DNA replication licensing factor MCM7 (MCM7), Arabidopsis thaliana

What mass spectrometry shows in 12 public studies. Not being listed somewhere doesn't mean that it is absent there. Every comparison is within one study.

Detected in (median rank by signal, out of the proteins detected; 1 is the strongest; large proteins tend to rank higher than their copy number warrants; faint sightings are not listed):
embryo; no. 530 of 1900 (1 study)
cultured cells; no. 1100 of 3500 (3 studies, 380 to 1300)
cell suspension culture; no. 1600 of 4800 (1 study)
mature pollen; no. 1900 of 3700 (1 study)
seedling; no. 3300 of 6100 (1 study)
whole plant; no. 5400 of 8500 (2 studies, 4100 to 6600)

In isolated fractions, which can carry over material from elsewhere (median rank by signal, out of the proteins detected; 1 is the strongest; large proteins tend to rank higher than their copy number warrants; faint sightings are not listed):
cultured cells, clathrin-coated vesicles; no. 780 of 3400 (1 study)
cell suspension culture, soluble fraction; no. 1300 of 6000 (1 study)

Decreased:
seeds of Arabidopsis thaliana accession Cvi-0 vs seeds of Arabidopsis thaliana accession Col-0; Cvi-0 vs Col-0, imbibed seeds, monosomal fraction: 2.6-fold (n=3)
seeds of Arabidopsis thaliana accession Cvi-0 vs seeds of Arabidopsis thaliana accession Col-0; Cvi-0 vs Col-0, imbibed seeds, polysomal fraction: 4-fold (n=3)
Arabidopsis thaliana Col-0 plants; carbon starvation vs control with carbon: 2.1-fold (n=4)
Arabidopsis thaliana plants; nitrogen starvation vs control with nitrogen, in atg7 knockout: 1.5-fold (n=4)
Arabidopsis thaliana plants; nitrogen starvation vs control with nitrogen, in atg8 nine-gene mutant: 1.9-fold (n=4)